**Cavβ2 knockdown by shRNA892 versus scrambled shRNA in neonatal rat cardiomyocytes**

Cultured neonatal rat cardiomyocytes were transduced with an adenovirus that delivers a short hairpin RNA (shRNA892) against Cavβ2, and were compared with cells given a scrambled control hairpin. Cavβ2 is the main β subunit of cardiac L-type calcium channels. It regulates channel trafficking and gating, and a pool of it also sits in the nucleus. Loss of Cavβ2 was reported to enhance hypertrophic growth of these cells in response to the α1-adrenergic agonist phenylephrine.

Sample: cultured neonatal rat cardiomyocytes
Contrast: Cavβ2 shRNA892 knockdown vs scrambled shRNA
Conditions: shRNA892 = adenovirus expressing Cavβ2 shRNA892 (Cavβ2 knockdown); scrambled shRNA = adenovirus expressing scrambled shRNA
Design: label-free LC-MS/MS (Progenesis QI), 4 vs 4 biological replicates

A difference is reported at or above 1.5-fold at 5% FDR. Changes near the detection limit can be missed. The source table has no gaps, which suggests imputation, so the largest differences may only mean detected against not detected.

Of 1456 proteins compared, none was higher and 1 lower in “shRNA892” than in “scrambled shRNA”.

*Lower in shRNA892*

| gene | protein name | fold | replicates agreeing |
| --- | --- | --- | --- |
| Ankrd1 | Ankyrin repeat domain-containing protein 1 | 2.7-fold | 4/4 |

Ankyrin repeat domain-containing protein 1 (ANKRD1, also called CARP) was lower after knockdown. ANKRD1 is a stress-responsive cardiac transcriptional cofactor and a well-known marker that rises in hypertrophy. This reflects a single hairpin sequence, so an off-target effect cannot be excluded.